Dbp80 (DEAD-box helicase Dbp80) in Drosophila melanogaster

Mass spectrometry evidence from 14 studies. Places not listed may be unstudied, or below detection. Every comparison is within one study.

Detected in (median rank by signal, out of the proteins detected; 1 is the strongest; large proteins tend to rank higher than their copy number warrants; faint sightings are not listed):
• S2R+ cells; no. 760 of 4200 (1 study)
• embryo; no. 630 of 1600 (1 study)
• male accessory gland; no. 930 of 1600 (1 study)
• head; no. 1700 of 5300 (3 studies, 1200 to 2100)
• prepupa; no. 2000 of 6900 (1 study)
• testis; no. 2100 of 5700 (1 study)
• larva; no. 2200 of 5100 (2 studies, 2100 to 2200)

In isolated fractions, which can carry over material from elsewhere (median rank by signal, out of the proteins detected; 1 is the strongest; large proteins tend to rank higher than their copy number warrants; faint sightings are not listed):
• S2 cells, lipid droplets; no. 410 of 4100 (1 study)
• embryo, nucleus; no. 970 of 3600 (1 study)

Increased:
• POLγ exonuclease-deficient mtDNA mutator vs tamas wild-type control [fat body of third instar Drosophila melanogaster larvae]: 2.1x (n=4)
• salm knockdown vs wild type [indirect flight muscles of adult Drosophila melanogaster]: 1.4x (n=2)
• POLγ exonuclease-deficient mtDNA mutator vs tamas wild-type control [whole third instar Drosophila melanogaster larvae]: 1.6x (n=4)
• RpS3 heterozygous mutant vs wild type [wing imaginal discs of third-instar larvae of Drosophila melanogaster]: 1.5x (n=3)

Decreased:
• heterozygous dilp1 mutation vs mtDNA mutator alone [whole third instar Drosophila melanogaster larvae]: 1.6x (n=4)
• heterozygous tim14 mutation vs mtDNA mutator alone [whole third instar Drosophila melanogaster larvae]: 1.5x (n=4)
• Fl(2)d knockdown vs lacZ control knockdown [Drosophila S2R+ cells]: 1.6x (n=4)
• Virilizer knockdown vs lacZ control knockdown [Drosophila S2R+ cells]: 2x (n=4)

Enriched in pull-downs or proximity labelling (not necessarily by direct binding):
• FLAG-dIntS13 wild-type pull-down vs naive cells pull-down [anti-FLAG pull-downs from nuclear extracts of Drosophila S2 cells]: quantified only in dIntS13 wild type (n=3)